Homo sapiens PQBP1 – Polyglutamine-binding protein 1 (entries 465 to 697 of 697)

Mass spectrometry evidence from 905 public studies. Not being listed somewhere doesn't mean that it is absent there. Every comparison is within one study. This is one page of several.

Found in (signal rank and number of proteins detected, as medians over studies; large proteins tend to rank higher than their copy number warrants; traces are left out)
* osteoblasts	#3500 of 7100 (1 study)
* EOL-1 cells	#3200 of 5900 (1 study)
* SKM-1 cells	#3200 of 6000 (1 study)
* liver metastasis	#3500 of 7000 (1 study)
* 1321N1 cells	#4300 of 11000 (1 study)
* MM6 cells	#3200 of 5900 (1 study)
* lung	#3600 of 7300 (4 studies, 1800 to 3800)
* Hs 578T cells	#3100 of 5600 (2 studies, 2300 to 4000)
* BT40 cells	#2800 of 4600 (1 study)
* OCI-AML3 cells	#2800 of 4300 (3 studies, 1200 to 3000)
* HFFF-TERT fibroblasts (Homo sapiens with Human betaherpesvirus 5)	#3500 of 7000 (2 studies)
* CD4+ CAR-T cells	#3000 of 5100 (1 study)
* RH36 cells	#2700 of 4300 (1 study)
* N/TERT-1 keratinocytes	#3500 of 6900 (1 study)
* urothelial tumoroids	#2600 of 3800 (1 study)
* gingival fibroblasts (Homo sapiens with Human alphaherpesvirus 1)	#3000 of 5200 (1 study)
* granulosa cells	#3200 of 5700 (1 study)
* cardiac organoids	#3100 of 5200 (2 studies, 2400 to 3700)
* proximal tubular epithelial cells	#3400 of 6400 (1 study)
* endothelial colony forming cells	#3900 of 8300 (1 study)
* Capan-2 cells	#3000 of 4900 (1 study)
* HPNE cells	#3000 of 4900 (1 study)
* breast tumor	#3500 of 6700 (1 study)
* cultured breast cell line	#3600 of 6900 (1 study)
* OE33 cells	#3200 of 5500 (1 study)
* intermediate monocytes	#2800 of 4100 (1 study)
* HFF-1 cells (Homo sapiens with Human betaherpesvirus 5)	#3100 of 5100 (1 study)
* ML-2 cells	#3300 of 5800 (1 study)
* N/TERT keratinocytes	#3000 of 4700 (1 study)
* retinal pigment epithelium	#3700 of 7100 (1 study)
* astrocytes (Homo sapiens with Human immunodeficiency virus 1 with Severe acute respiratory syndrome coronavirus 2)	#3300 of 5600 (1 study)
* colorectal cancer organoids	#3500 of 6300 (2 studies, 2900 to 4100)
* LS180 cells	#4600 of 11000 (1 study)
* cultured cancer cells	#4000 of 8300 (1 study)
* dermal lymphatic endothelial cells	#3100 of 4600 (1 study)
* tonsil	#3200 of 5000 (1 study)
* patient-derived tumoroids	#3700 of 6600 (1 study)
* bronchial epithelial cells	#3300 of 5500 (1 study)
* astrocytes (Homo sapiens with Severe acute respiratory syndrome coronavirus 2)	#3400 of 5600 (1 study)
* iPSC-derived retinal pigment epithelium	#4000 of 7600 (1 study)
* A549-hACE2 cells (Homo sapiens with Severe acute respiratory syndrome coronavirus 2)	#3700 of 6700 (1 study)
* bronchial epithelial cells (Homo sapiens with Severe acute respiratory syndrome-related coronavirus)	#3400 of 5400 (1 study)
* A549-hACE2 cells	#3800 of 6700 (1 study)
* liver	#3900 of 7000 (3 studies, 2800 to 4200)
* renal proximal tubular epithelial cells	#4000 of 7500 (1 study)
* midbrain organoids	#3700 of 6300 (1 study)
* HCCLM3 cells	#3600 of 5800 (1 study)
* renal proximal tubular epithelial cells (Homo sapiens with BK polyomavirus)	#4000 of 7500 (1 study)
* cholangiocytes	#4000 of 7500 (1 study)
* HLE-B3 cells	#3200 of 4600 (1 study)
* cultured adipocytes	#3700 of 6000 (1 study)
* HFFF2 cells	#3900 of 6700 (1 study)
* iPSC-derived macrophages	#4000 of 7200 (2 studies, 2400 to 5700)
* LS1034 cells	#4200 of 7900 (1 study)
* HPAF-II cells	#3300 of 4900 (1 study)
* skin organoid epidermis	#4000 of 7100 (1 study)
* iPSC-derived cardiac cells	#4000 of 6800 (1 study)
* MCF7 and T47D cells	#4100 of 7400 (1 study)
* SK-MEL-147 cells	#4300 of 8000 (1 study)
* pancreatic tumor	#4400 of 8200 (2 studies, 3900 to 4900)
* liver sinusoidal endothelial cells	#4000 of 6800 (1 study)
* colorectal adenoma	#3900 of 6300 (2 studies, 2800 to 5000)
* pleura	#3700 of 5500 (1 study)
* skin	#3600 of 5400 (1 study)
* jejunal mucosa	#4000 of 6400 (1 study)
* urothelial cells (Homo sapiens with BK polyomavirus)	#4300 of 7500 (1 study)
* HFFF-TERT fibroblasts (Homo sapiens with human cytomegalovirus)	#4300 of 7300 (1 study)
* brain	#4000 of 6300 (1 study)
* urothelial cells	#4400 of 7500 (1 study)
* cervical squamous cell carcinoma cells	#4100 of 6300 (1 study)
* BLM cells	#4500 of 7700 (1 study)
* kidney cortex	#4100 of 6200 (1 study)
* astrocytes	#3900 of 5600 (1 study)
* thoracic aorta	#4300 of 6800 (1 study)
* kidney tubular epithelial cells	#5000 of 9200 (1 study)
* kidney tubulointerstitium	#4400 of 6800 (1 study)
* enteroids	#4300 of 6300 (1 study)
* differentiated neural progenitor cells	#4100 of 5900 (1 study)
* valve interstitial cells	#4800 of 7600 (1 study)
* IMR-90 cells	#4900 of 7500 (1 study)
* MFM223 and MDA-MB-231 cells	#4700 of 6900 (1 study)
* THP-1 macrophages (Homo sapiens with Vaccinia virus)	#4900 of 7200 (1 study)

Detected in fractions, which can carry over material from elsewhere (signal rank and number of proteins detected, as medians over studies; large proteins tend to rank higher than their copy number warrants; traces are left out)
* U2OS cells, chromatin	#460 of 3600 (2 studies, 400 to 520)
* Huh7 cells, cytoplasm	#600 of 5700 (1 study)
* MDA-MB-231 cells, nucleus	#550 of 4600 (1 study)
* HEK293F cells, nucleus	#600 of 5100 (1 study)
* coronary artery endothelial cells, nucleus	#340 of 1200 (1 study)
* HD-MB03 cells, nucleus	#470 of 2200 (1 study)
* SU-DHL-5 cells, chromatin	#630 of 3400 (1 study)
* foreskin fibroblasts, nucleus	#760 of 4500 (1 study)
* Jurkat cells, nucleus	#550 of 1900 (1 study)
* BLaER1 cells, chromatin	#880 of 4800 (1 study)
* Huh7 cells, nucleus	#830 of 4200 (1 study)
* fibroblasts, nucleus	#1100 of 6600 (1 study)
* HCT116 cells, nucleus	#730 of 2700 (1 study)
* fibroblasts, nucleus (Homo sapiens with Murine respirovirus)	#1200 of 6600 (1 study)
* naive pluripotent stem cells, chromatin	#1100 of 5600 (1 study)
* HEK293 cells, nucleoplasm	#920 of 3700 (2 studies, 890 to 950)
* HEK293 cells, Sarkosyl-soluble fraction	#910 of 3300 (1 study)

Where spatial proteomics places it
* nucleus	U2OS cells, NCI-H1568 cells, NCI-H1975 cells, NCI-H2009 cells, NCI-H727 cells, Flp-In 293 cells, HEK293 cells
* nucleosol	HCC827 cells, MCF7 cells, NCI-H322 cells

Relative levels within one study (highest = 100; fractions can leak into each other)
* haematopoietic and lymphoid cancer cell lines 100, autonomic ganglia cancer cell lines 67, ovary cancer cell lines 58, liver cancer cell lines 56, down to thyroid cancer cells 20
* embryoid bodies 100, induced pluripotent stem cells 96, foreskin fibroblasts 54
* embryonic stem cells 100, embryoid bodies 69, foreskin fibroblasts 51
* UT-7 cells 100, U-937 cells 77, SD-1 cells 75, RS4;11 cells 72, down to HL-60 cells 33
* TANOUE cells 100, HPB-ALL cells 77, NALM-16 cells 69, Jurkat cells 65, down to TALL-104 cells 45
* 2102Ep cells 100, embryonic stem cells 54, foreskin fibroblasts 22
* U2OS cells 100, HEK293T cells 72, RPE1 cells 59, HCT116 cells 55
* HLE cells 100, HLF cells 96, Huh7 cells 86, PH5CH hepatocytes 82, down to SNU-182 cells 36
* Panc 10.05 cells 100, HPAC cells 73, MIA PaCa-2 cells 63, SW1990 cells 44, down to PANC-1 cells 24
* HLE cells 100, HLF cells 95, Huh7 cells 86, PH5CH-LTm cells 83, down to SNU-182 cells 35
* NCI-H23 cells culture medium 100, NCI-H1975 cells culture medium 57, NCI-H1437 cells culture medium 47
* JHOC-5 cells 100, OVSAHO cells 94, ES-2 cells 84, CaOV3 cells 74, down to KURAMOCHI cells 28
* fractions of neural stem cells: nucleus 100, whole 30, cytosol 29
* fractions of HEK293T cells: whole 100, microsomes 84, SEC61b-positive ER membrane vesicles 43

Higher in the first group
* SARS-CoV-2 infection vs mock, in primary human brain astrocytes cultured from healthy cortical tissue: 1.5x (n=3)
* HIV-1 and SARS-CoV-2 co-infection vs mock, in primary human brain astrocytes cultured from healthy cortical tissue: 1.7x (n=3)
* hESC-macrophage engraftment vs no macrophages, day 3, in engineered cardiac microtissues from human embryonic stem cell-derived cardiomyocytes and fibroblasts: 1.7x (n=7)
* iPSC 201B7 vs parental dermal fibroblasts, in human induced pluripotent stem cells 201B7 vs human dermal fibroblasts HDF1388 in culture: 2.1x (n=3)
* day 7 of differentiation vs day 0 iPSCs, in human Ff-I01 iPSCs differentiated into hepatocyte-like cells in 2D culture: 1.3x (n=3)
* apical-out suspension culture vs Matrigel culture, both in differentiation medium for 6 days, in human jejunal enteroids derived from adult stem cells: 3.8x (n=4)
* heat shock (1 h recovery) vs mock shock, in NP-40-soluble proteins of human K562 cells: 1.3x (n=3)
* hepatocellular carcinoma tumor vs adjacent non-tumor tissue, in liver tissue from patients with hepatocellular carcinoma: 1.8x (n=124)
* Zika virus Pf13 (48 h) vs mock-infected, in human primary myoblasts from quadriceps muscle: quantified only in Pf13 48 h (n=3)

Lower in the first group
* PeS-9 (4 µM, 48 h) vs DMSO vehicle, in human 22Rv1 prostate cancer cells: 1.8x (n=3)
* osteogenic induction for 14 days vs growth medium (day 0), mock control cells, in human ASC/TERT1 adipose-derived mesenchymal stem cells carrying an empty vector: 1.7x (n=3)
* day 120 vs day 0 of differentiation, in human cerebral organoids derived from stem cells: 1.4x (n=4)
* cortical organoids (IDMA medium) vs undifferentiated iPSCs, in 10-week cortical organoids differentiated from human induced pluripotent stem cells vs human induced pluripotent stem cells (UCLiOO017-A-1 line): 3.2x (n=3)
* cortical organoids (BrainPhys medium) vs undifferentiated iPSCs, in 10-week cortical organoids differentiated from human induced pluripotent stem cells vs human induced pluripotent stem cells (UCLiOO017-A-1 line): 8.8x (n=3)
* Plasmax vs DMEM culture medium, in human CRL-1620 brain cancer cells: quantified only in DMEM (n=3)
* rosiglitazone vs solvent control, in adipocytes differentiated in culture from stromal vascular fraction cells of human subcutaneous adipose tissue: 2.5x (n=7)
* embryoid body differentiation vs undifferentiated stem cells, in embryoid bodies differentiated from human HS980 embryonic stem cells vs human HS980 embryonic stem cells: 1.4x (n=3)
* HSV-1 infection 48 h vs 0 h, in human gingival fibroblasts cultured in vitro: 1.8x (n=3)
* 5 µM FRB44 vs untreated, in patient-derived GNS166 glioma stem cells cultured as adherent neural stem cell cultures: 1.7x (n=4)
* 14 days on 3D PDMS scaffolds vs day 0, in CD34-positive hematopoietic stem cells from mobilized peripheral blood of healthy donors, expanded in vitro: 2.3x (n=4)
* simvastatin (25 µM, 48 h) vs vehicle control, in human HepG2 cells: quantified only in control (n=3, technical repeats)
* MERS-CoV infection (24 h) vs mock, in human Huh7 hepatoma cells: 1.3x (n=3)
* day 7 vs day 0 of differentiation, in human imBMEP-A immortalized bone marrow erythroid progenitor cells: 3.3x (n=8)
* replicative senescent vs proliferative, both ATP-supplemented, in NP-40-soluble fraction of human IMR90 lung fibroblasts: 2x (n=4)
* replicative senescent vs proliferative, in total lysate of human IMR90 lung fibroblasts: 1.5x (n=4)
* Ngn2-induced neurons (18 days) vs hiPSCs, in human hiPSC-derived Ngn2-induced neurons vs human hiPSCs: 1.7x (n=2)
* day 2 vs day 0 of neuronal differentiation, in H9 human embryonic stem cells differentiating into induced neurons by NGN2 induction: 1.3x (n=2)
* ATG12 knockout vs wild type, in human H9 embryonic stem cell-derived induced neurons at day 20 of differentiation: 1.3x (n=4)
* day 7 of neuronal induction vs undifferentiated iPSCs, in human iPSC-derived cells carrying doxycycline-inducible NGN2, cultured feeder-free: 1.8x (n=3)
* day 14 of neuronal induction vs undifferentiated iPSCs, in human iPSC-derived cells carrying doxycycline-inducible NGN2, cultured feeder-free: 2.6x (n=3)
* day 60 vs day 5 of maturation, cTnC D65A mutant, in human iPSC-derived cardiomyocytes: quantified only in D65A day 5 (n=3)
* day 10 of neuronal differentiation vs undifferentiated iPSCs, in human KOLF2.1J iPSCs differentiated into neurons in culture: 1.5x (n=5)
* day 14 of neuronal differentiation vs undifferentiated iPSCs, in human KOLF2.1J iPSCs differentiated into neurons in culture: 2x (n=5)
* day 21 of neuronal differentiation vs undifferentiated iPSCs, in human KOLF2.1J iPSCs differentiated into neurons in culture: 2.8x (n=5)
* HSV-1 (MOI 0.1, 5 days) vs mock infection, in human iPSC-derived (KOLF2.1J) neurons differentiated for 21 days: 2.3x (n=3)
* HSV-1 (MOI 1, 5 days) vs mock infection, in human iPSC-derived (KOLF2.1J) neurons differentiated for 21 days: 9.7x (n=3)
* day 21 of differentiation vs day 0 iPSCs, in human Ff-I01 iPSCs differentiated into hepatocyte-like cells in 2D culture: 1.7x (n=3)
* imatinib-resistant ImR vs parental K562, both drug-free, in human K562 chronic myeloid leukemia cells and their imatinib-resistant derivative ImR: 1.5x (n=4)
* differentiation day 3 (72 h) vs proliferating myoblasts (day -1), in immortalized human KM155C25 skeletal muscle satellite cells: 1.4x (n=3)
* differentiation day 4 (96 h) vs proliferating myoblasts (day -1), in immortalized human KM155C25 skeletal muscle satellite cells: 1.6x (n=3)
* MALAT1 knockdown vs negative control, in human LM3 hepatocellular carcinoma cells: 1.5x (n=3)
* cisplatin-resistant vs cisplatin-sensitive, in human MDA-MB-231 triple-negative breast cancer cells: 1.5x (n=3)
* palbociclib (7 days) vs DMSO, in serum-containing medium, in human MDA-MB-231 breast cancer cells: 2.3x (n=2)
* palbociclib (7 days) vs DMSO, serum-free medium for the last 24 h, in human MDA-MB-231 breast cancer cells: 2x (n=3)
* 100 nM crenolanib vs DMSO control, in human MOLM-14 acute myeloid leukemia cells: 1.4x (n=3)
* hypoxia (1% O2, 24 h) vs normoxia (20% O2, 24 h), in primary proximal tubular epithelial cells cultured from human kidney: 1.4x (n=3)
* day 18 vs day 0 of neuronal induction, 2D culture, in human ReNcell neural stem cells differentiated into neurons: 1.7x (n=2)
* day 3 vs day 0 of neuronal induction, 3D culture, in human ReNcell neural stem cells differentiated into neurons: 1.5x (n=2)
* day 8 vs day 0 of neuronal induction, 3D culture, in human ReNcell neural stem cells differentiated into neurons: 1.9x (n=2)
* day 18 vs day 0 of neuronal induction, 3D culture, in human ReNcell neural stem cells differentiated into neurons: 2.7x (n=2)
* palbociclib 6 days vs 2 days, in human RPE1 cells arrested in G1 with palbociclib: 1.3x (n=3)
* palbociclib alone (enlarged) vs palbociclib plus Torin1 for 6 days, in human RPE1 cells arrested in G1 with palbociclib: 1.3x (n=3)
* enlarged cells vs contact-inhibited cells, both in palbociclib for 6 days, in human RPE1 cells arrested in G1 with palbociclib: 1.4x (n=3)
* Semliki Forest virus infection vs mock, in human THP-1 cells: 3.6x (n=4)
* MVA infection (12 h) vs mock-infected (12 h), in PMA-differentiated human THP-1 macrophages: 1.4x (n=2)
* MVA infection with cytosine arabinoside (12 h) vs mock-infected (12 h), in PMA-differentiated human THP-1 macrophages: 1.4x (n=2)
* PMA-differentiated M0 macrophages vs undifferentiated THP-1 monocytes, in PMA-differentiated human THP-1 macrophages vs human THP-1 cells: 1.6x (n=3)
* DON plus prostratin vs untreated, in human U1 promonocytic cells latently infected with HIV-1: 1.4x (n=3)
* DON vs untreated, in human U937 promonocytic cells: 1.4x (n=3)
* DON plus prostratin vs untreated, in human U937 promonocytic cells: 1.6x (n=3)
* aging vs control, in human WI-38 fibroblast cells: 2.5x

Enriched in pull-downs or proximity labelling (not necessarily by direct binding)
* ARNTL pull-down vs IgG, enzalutamide-resistant 42D cells, in RIME pull-downs from human 42D enzalutamide-resistant prostate cancer cells: quantified only in ARNTL 42D (n=4)
* XIST RNA FISH+ labeling vs control, in streptavidin pull-downs of biotinylated proteins from fixed human cultured cells: quantified only in XIST FISH+ (n=3)
* ARID1A antibody pull-down vs IgG control, in anti-ARID1A co-immunoprecipitations from human HBLAK urothelial cells: quantified only in ARID1A IP (n=3)
* RBM42-APEX2 pull-down vs parental control without APEX2, untreated, in streptavidin pull-downs of biotinylated nuclear proteins from human HCT116 cells: quantified only in RBM42-APEX2 untreated (n=3)
* RBM42-APEX2 pull-down vs parental control without APEX2, both etoposide-treated, in streptavidin pull-downs of biotinylated nuclear proteins from human HCT116 cells: quantified only in RBM42-APEX2 etoposide (n=3)
* EYA4-APEX vs cytosolic APEX, in APEX proximity-labelling streptavidin pull-downs from human HEK293 cells expressing mu-opioid receptor: 18x (n=3)
* full-length RNPS1-TurboID vs NLS-TurboID control, in streptavidin pull-downs of biotinylated proteins from human HEK293 Flp-In T-REx cells expressing FLAG-TurboID constructs: quantified only in RNPS1 full-length (n=4)
* full-length RNPS1-UltraID vs NLS-UltraID control, in streptavidin pull-downs of biotinylated proteins from human HEK293 Flp-In T-REx cells expressing Myc-UltraID constructs: quantified only in RNPS1 full-length (n=4)
* EHMT2-BirA*Flag pull-down vs BirA*Flag alone, in streptavidin pull-downs from human HEK293 cells: 16x (n=3)
* BirA*Flag-tLT330 pull-down vs BirA*Flag alone, in streptavidin pull-downs from human HEK293 cells: 4.1x (n=3)
* tLT330-BirA*Flag pull-down vs BirA*Flag alone, in streptavidin pull-downs from human HEK293 cells: 4.1x (n=3)
* PPP1CA-FLAG pull-down (non-targeting siRNA) vs empty FLAG vector, in anti-FLAG pull-downs from human HEK293T cells: 5.9x (n=3)
* PPP1CA-FLAG pull-down (URI1 siRNA) vs empty FLAG vector, in anti-FLAG pull-downs from human HEK293T cells: 7.9x (n=3)
* TRMT112-BirA* pull-down vs eGFP-BirA*, in BioID streptavidin pull-downs from human HEK293T cells: 2.9x (n=5)
* EGFP-RBM10 pull-down vs EGFP alone, both untreated, in anti-GFP pull-downs from human HEK293T cells expressing EGFP-RBM10 vs anti-GFP pull-downs from human HEK293T cells expressing EGFP: quantified only in RBM10 untreated (n=3)
* MAFG miniTurbo pull-down (DMSO) vs NLS-miniTurbo control, in streptavidin pull-downs of biotinylated proteins from human HEK293T cells expressing miniTurbo fusions: quantified only in MAFG DMSO (n=2)
* VPS72 antibody IP vs GFP antibody IP, in native mononucleosome chromatin immunoprecipitates from human HEK293T cells: 4.9x (n=2)
* GFP-WDFY2 pull-down vs GFP alone, in GFP-Trap pull-downs from human hTERT-RPE1 cells stably expressing GFP-WDFY2 vs GFP-Trap pull-downs from human hTERT-RPE1 cells stably expressing GFP: quantified only in GFP-WDFY2 (n=3)
* ARNTL pull-down vs IgG, cells treated with enzalutamide for 48 h, in RIME pull-downs from human LNCaP prostate cancer cells: quantified only in ARNTL enzalutamide (n=4)
* ERα-Flag BAR without doxycycline vs with doxycycline (ERα-Flag silenced), in anti-Flag BAR pull-downs from human MCF7-Tet-Off cells with inducible ERα-Flag: 11x (n=3)
* TRIM24 pull-down vs IgG, in RIME pull-downs from human MCF-7 cells: quantified only in MCF-7 TRIM24 (n=4)
* anti-ER pull-down vs rabbit IgG, both DMSO-treated, in RIME pull-downs from human MCF7 cells: 2.3x (n=4)
* anti-PCGF6 pull-down vs rabbit IgG, DMSO-treated cells, in RIME pull-downs from human OCI-Ly7 lymphoma cells: 2.2x (n=4)
* ARID1A antibody pull-down vs IgG control, in anti-ARID1A co-immunoprecipitations from human UROtsa urothelial cells: 470x (n=3)

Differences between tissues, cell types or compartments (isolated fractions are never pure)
* embryonal carcinoma cells vs foreskin fibroblasts, in Homo sapiens: 4.7x higher (n=3)
* late vs early endosomes, infected without amphotericin B, in Homo sapiens A549 cells: 1.7x lower (n=3)
* nucleus vs cytosol, resting cells, in Homo sapiens CD4+ T cells: 4.1x higher (n=3)
* isolated cerebral vessels vs bulk cortical tissue, in cortical brain tissue of healthy adult humans: 4.1x higher (n=4)
* nucleus vs cytoplasm in mock-infected cells, in Homo sapiens cultured cells: 11x higher (n=4)
* fibroblasts vs iPSCs, in Homo sapiens: 1.8x lower (n=3)
* foreskin fibroblasts vs H9 embryonic stem cells, in Homo sapiens: 1.7x lower (n=3)
* foreskin fibroblasts vs HS980 embryonic stem cells, in Homo sapiens: 1.9x lower (n=3)
* nuclear vs cytoplasmic fraction, mock-infected, in Homo sapiens foreskin fibroblasts: 9.1x higher (n=3)
* nuclear fraction vs cytoplasmic fraction, in Homo sapiens HEK293F cells: 13x higher (n=4)
* HepG2 cells vs PH5CH hepatocytes, in Homo sapiens: 1.6x lower (n=3)
* neurites vs somata, wild-type ZNF804A, in Homo sapiens iPSC-derived cortical neurons: 2.2x lower (n=5)
* KURAMOCHI vs OVSAHO cells, in Homo sapiens: 3.4x lower (n=6)
* KURAMOCHI vs CAOV3 cells, in Homo sapiens: 2.6x lower (n=6)
* CD44-negative GLAST-negative oligodendrocyte-like cells vs CD44-positive GLAST-positive astrocyte-like cells, in sorted cells of the IDH1-mutant astrocytoma-derived line LGG275 after growth factor withdrawal: 1.5x higher (n=3)
* MCF-7 vs HEK293 cells, in Homo sapiens: 1.5x lower (n=3)
* nucleus vs whole cell input, in human neural stem cells: 3.2x higher (n=4)
* nucleus vs cytosol, in human neural stem cells: 3.4x higher (n=4)
* PC3 vs 22RV1 cells, both vehicle controls in full medium, in Homo sapiens: 1.8x lower (n=2)
* RKO cells vs iPSCs, in Homo sapiens: 1.7x lower (n=3)

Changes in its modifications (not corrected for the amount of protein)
* K102 acetylation (O60828): MS-275 (3 µM, 24 h) vs untreated, in human HAP1 cells: 1.3x lower (n=3)
* K109 acetylation (O60828): MS-275 (3 µM, 24 h) vs untreated, in human HAP1 cells: 1.4x lower (n=3)
* K109 acetylation (O60828): HDAC3 knockout with catalytically inactive HDAC3 vs wild type, in human HAP1 cells: 1.6x higher (n=3)
* K116 acetylation (O60828): MS-275 (3 µM, 24 h) vs untreated, in human HAP1 cells: 1.4x lower (n=3)
* K116 acetylation (O60828): HDAC3 knockout with catalytically inactive HDAC3 vs wild type, in human HAP1 cells: 1.5x higher (n=3)
* K116 acetylation (O60828): KANSL2 knockout vs wild type, in human JJN3 multiple myeloma cells: 1.4x higher (n=4)
* K137 acetylation (O60828): MS-275 (3 µM, 24 h) vs untreated, in human HAP1 cells: 1.4x lower (n=3)
* K148 acetylation (O60828): MS-275 (3 µM, 24 h) vs untreated, in human HAP1 cells: 1.3x lower (n=3)
* K167 acetylation (O60828): HDAC3 knockout with catalytically inactive HDAC3 vs wild type, in human HAP1 cells: 1.6x higher (n=3)
* K174 acetylation (O60828): KANSL2 knockout vs wild type, in human JJN3 multiple myeloma cells: 1.8x higher (n=4)
* S106 phosphorylation (O60828): MRTX1257 (24 h) vs DMSO, in human NCI-H358 lung cancer cells: 1.6x lower (n=4)
* S247 phosphorylation (O60828): MRTX1257 (24 h) vs DMSO, in human MIA PaCa-2 pancreatic cancer cells: 1.4x lower (n=4)
* S247 phosphorylation (O60828): LB-100 (4 µM, 12 h) vs untreated, in human SW-480 colorectal adenocarcinoma cells: 2.5x higher (n=4)